TP63, Tumor protein 63, Homo sapiens [Q9H3D4]

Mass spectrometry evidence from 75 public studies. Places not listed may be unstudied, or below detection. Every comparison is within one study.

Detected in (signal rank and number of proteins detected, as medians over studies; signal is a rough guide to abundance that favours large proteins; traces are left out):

* SCC-25 cells; rank 480 of 3300 (1 study)
* skin tumor; rank 900 of 6500 (1 study)
* KYSE-270 cells; rank 1000 of 8300 (1 study)
* VM-Cub-1 cells; rank 580 of 2400 (1 study)
* HBLAK cells; rank 590 of 2400 (1 study)
* head and neck squamous cell carcinoma tumor; rank 1400 of 9200 (1 study)
* urothelial cells; rank 1400 of 7500 (1 study)
* urothelial cells (Homo sapiens with BK polyomavirus); rank 1600 of 7500 (1 study)
* OKF6/TERT1 cells; rank 1300 of 4100 (1 study)
* A431 cells; rank 1800 of 8000 (2 studies, 1600 to 2000)
* N/TERT-1 keratinocytes; rank 1900 of 6900 (1 study)
* epidermis; rank 1200 of 2400 (2 studies, 1100 to 1200)
* A431/CCKBR cells; rank 1400 of 3500 (1 study)
* HBEC3-KT cells; rank 1700 of 4600 (1 study)
* HaCaT cells; rank 1900 of 5800 (5 studies, 1100 to 2900)
* bronchial epithelial cells; rank 1800 of 5500 (1 study)
* epidermis of skin equivalent; rank 1500 of 3700 (1 study)
* HGEK-16 gingival keratinocytes (Homo sapiens with Aggregatibacter aphrophilus with Aggregatibacter actinomycetemcomitans); rank 1500 of 3300 (1 study)
* HGEK-16 gingival keratinocytes; rank 1500 of 3100 (1 study)
* HSC-6 cells; rank 1700 of 3200 (1 study)
* keratinocytes; rank 2000 of 4200 (4 studies, 1400 to 2500)
* bronchial epithelial cells (Homo sapiens with Severe acute respiratory syndrome-related coronavirus); rank 2300 of 5400 (1 study)
* luminal progenitor cells; rank 2500 of 5800 (1 study)
* CuFi-5 cells; rank 2000 of 3700 (1 study)
* N/TERT keratinocytes; rank 2300 of 4700 (1 study)
* BxPC-3 cells; rank 2000 of 3300 (3 studies, 1600 to 2000)
* oral squamous cell carcinoma; rank 2300 of 4600 (1 study)
* limbal epithelial stem cells; rank 2300 of 4100 (1 study)
* skin; rank 2700 of 5200 (1 study)
* cultured breast cell line; rank 3100 of 6900 (1 study)
* SCC13 cells; rank 2500 of 4400 (1 study)
* bronchial epithelial cells (Homo sapiens with Severe acute respiratory syndrome coronavirus 2); rank 2800 of 5400 (1 study)
* HGEK-16 gingival keratinocytes (Homo sapiens with Aggregatibacter aphrophilus); rank 2200 of 3300 (1 study)
* SCaBER cells; rank 2800 of 5400 (1 study)
* craniopharyngioma; rank 2300 of 3600 (1 study)
* MCF10A cells; rank 3300 of 7200 (3 studies, 2100 to 4000)
* MIA PaCa-2 cells; rank 3200 of 6100 (8 studies, middle half 2400 to 3400)
* HaCaT cells (Homo sapiens with Human alphaherpesvirus 1); rank 3200 of 5800 (1 study)
* Ramos cells; rank 3500 of 6700 (2 studies, 2800 to 4200)
* JeKo-1 cells; rank 3200 of 5500 (1 study)
* skin organoid epidermis; rank 3600 of 7100 (1 study)
* NCI-H292 cells; rank 3400 of 6000 (1 study)
* RC-K8 cells; rank 3900 of 7800 (1 study)
* renal proximal tubular epithelial cells; rank 3900 of 7500 (1 study)
* esophagus; rank 3600 of 6000 (1 study)
* renal proximal tubular epithelial cells (Homo sapiens with BK polyomavirus); rank 4100 of 7500 (1 study)
* organotypic epidermis; rank 4200 of 6700 (1 study)
* EBC-1 cells; rank 4800 of 7100 (1 study)
* OCI-Ly1 cells; rank 5300 of 7900 (1 study)

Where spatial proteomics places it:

* nucleus; NCI-H1975 cells, NCI-H2009 cells

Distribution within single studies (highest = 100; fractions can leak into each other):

* esophagus cancer cell lines 100, upper aerodigestive tract cancer cell lines 44, urinary tract cancer cells 30, central nervous system cancer cell lines 6, down to autonomic ganglia cancer cell lines 2
* HCC1954 cells 100, HCC1937 cells 66, SK-BR-3 cells 39, BT-549 cells 33, down to LCC2 cells 25
* HCC1937 cells 100, SUM185PE cells 70, MDA-MB-453 cells 55, MDA-MB-231 cells 50, down to HCC2157 cells 40
* KYSE-270 cells 100
* A431 cells 100
* MIA PaCa-2 cells 100, HPAC cells 2, SW1990 cells 1

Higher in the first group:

* human A431 epidermoid carcinoma cells | gefitinib (48 h) vs untreated, both with control siRNA | 1.3× (n=3)
* human induced pluripotent stem cells differentiated into keratinocytes in culture | day 17 of differentiation vs day 0 | quantified only in Day 17 (n=5)
* human induced pluripotent stem cells differentiated into keratinocytes in culture | passage 0 vs day 17 of differentiation | 2.7× (n=5)
* human RH-1 Ewing sarcoma cells with doxycycline-inducible EWSR1-FLI1 shRNA | doxycycline-induced EWSR1-FLI1 knockdown vs untreated | 2× (n=3)
* human RWPE-1 benign prostate epithelial cells | KSFM vs MEM culture medium in RWPE-1 cells | 1.7× (n=3)

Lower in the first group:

* human 22Rv1 prostate cancer cells vs human RWPE-1 benign prostate epithelial cells | 22Rv1 prostate cancer cells vs benign RWPE-1 cells, both in MEM | quantified only in RWPE-1 MEM (n=3)
* primary normal human bronchial epithelial cells (NHBE) grown in culture | SARS-CoV-2 infection vs mock, both vehicle-treated | 2.4× (n=6)
* pan-cytokeratin-positive keratinocytes laser-microdissected from FFPE skin biopsies of people | toxic epidermal necrolysis vs healthy skin | 2.3× (n=5)
* immortalized human gingival keratinocyte HGEK-16 cells | HK83 Δhcp vs wild-type HK83, both with A. actinomycetemcomitans JP2 | 2.5× (n=6)
* immortalized human gingival keratinocyte HGEK-16 cells | HK83 Δtle5 Δglh vs wild-type HK83, both with A. actinomycetemcomitans JP2 | 2.9× (n=6)
* human JeKo-1 mantle cell lymphoma cells with CRISPR activation | CTL019 CAR-T cells (3 days) vs no CAR-T cells, non-targeting control | 1.9× (n=3)
* human LNCaP prostate cancer cells vs human RWPE-1 benign prostate epithelial cells | LNCaP prostate cancer cells vs benign RWPE-1 cells, both in MEM | quantified only in RWPE-1 MEM (n=3)
* human MDA-MB-231 triple-negative breast cancer cells | TR-57 (150 nM, 48 h) vs DMSO vehicle | 4.3× (n=11)
* human OCI-Ly18 diffuse large B cell lymphoma cells | EZH2 inhibitor vs DMSO | quantified only in DMSO (n=4)
* human pancreatic ductal adenocarcinoma cells | sotorasib (5 days) vs DMSO | 1.5× (n=3)

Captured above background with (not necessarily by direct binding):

* anti-HA pull-downs from human MCF-10A cells | HA-PEAK3 pull-down vs empty vector pull-down, no EGF | quantified only in PEAK3 no EGF (n=3)

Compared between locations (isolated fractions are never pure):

* Homo sapiens | cultured fibroblasts vs cultured keratinocytes | quantified only in keratinocytes (n=5)
* Homo sapiens | SCC-25 cells vs HSC-6 cells | 6.1× higher (n=3)

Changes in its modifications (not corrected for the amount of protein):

* S395 phosphorylation (Q9H3D4): human MIA PaCa-2 pancreatic cancer cells | MRTX1257 (24 h) vs DMSO | 1.3× higher (n=4)
* S452 phosphorylation (Q9H3D4): human BL-2 Burkitt lymphoma cells | 30 min anti-IgM stimulation vs unstimulated, both with DMSO solvent | 1.6× lower (n=2)
* S455 phosphorylation (Q9H3D4): human BL-2 Burkitt lymphoma cells | 30 min anti-IgM stimulation vs unstimulated, both with DMSO solvent | 1.3× higher (n=2)
* S463 phosphorylation (Q9H3D4): human 5637 bladder cancer cells | hypoxia and glucose deprivation vs normoxia and glucose-replete | 3× lower (n=3)
* S612 phosphorylation (Q9H3D4): human 5637 bladder cancer cells | hypoxia and glucose deprivation vs normoxia and glucose-replete | quantified only in 5637 normoxia (n=3)
* S630 phosphorylation (Q9H3D4): human MIA PaCa-2 pancreatic cancer cells | MRTX1257 (24 h) vs DMSO | 1.6× higher (n=4)